# CD630_08180, 6-phospho-beta-glucosidase, Clostridioides difficile

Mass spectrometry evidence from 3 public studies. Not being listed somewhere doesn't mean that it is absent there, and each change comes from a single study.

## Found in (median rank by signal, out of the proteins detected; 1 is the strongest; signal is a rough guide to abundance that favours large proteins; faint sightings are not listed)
cultured cells	#660 of 1300 (2 studies, 630 to 700)
cultured cells (Clostridioides difficile with Agathobacter rectalis)	#900 of 1700 (1 study)

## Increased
Clostridioides difficile 630 grown anaerobically in mGAM medium; co-culture with Agathobacter rectalis vs mono-culture: 2x (n=4)